== Mus musculus Phex, Phosphate-regulating neutral endopeptidase PHEX ==

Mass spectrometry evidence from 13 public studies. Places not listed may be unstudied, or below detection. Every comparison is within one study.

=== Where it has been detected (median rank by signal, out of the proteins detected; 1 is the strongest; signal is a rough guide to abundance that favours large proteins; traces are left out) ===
• right atrium — #800 of 5500 (1 study)
• left atrium — #1200 of 5500 (1 study)
• right ventricle — #2200 of 5100 (1 study)
• full-grown oocytes — #2300 of 4200 (1 study)
• left ventricle — #3000 of 4900 (1 study)
• skin fibroblasts — #3400 of 5400 (1 study)
• ovary — #4200 of 7900 (1 study)
• lung — #4500 of 8400 (3 studies, 3000 to 6800)
• striatum — #5200 of 8800 (1 study)
• bone marrow — #4900 of 7600 (2 studies, 4000 to 5900)
• thoracic aorta — #5400 of 7900 (1 study)

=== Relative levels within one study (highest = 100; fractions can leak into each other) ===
• morula 100, 4-cell embryo 35, late 2-cell embryo 29, late 1-cell embryo 21, down to blastocyst 18

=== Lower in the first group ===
• matrix vesicles isolated from extracellular matrix of MC3T3-E1 mouse osteoblast cultures | day 21 vs day 7 of osteogenic differentiation | 1.7-fold (n=3)
• oocyte-like cells (mini-oocytes) induced in culture from mouse embryonic stem cells vs fully grown oocytes collected from ovaries of mice | 4F mini-oocytes (day 21) vs in vivo fully grown oocytes | quantified only in In vivo oocytes (n=3)
• oocyte-like cells (mini-oocytes) induced in culture from mouse embryonic stem cells vs fully grown oocytes collected from ovaries of mice | 8F mini-oocytes (day 21) vs in vivo fully grown oocytes | quantified only in In vivo oocytes (n=3)

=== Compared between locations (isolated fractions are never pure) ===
• heart tissue of mice | left atrium vs left ventricle | 15-fold higher (n=3)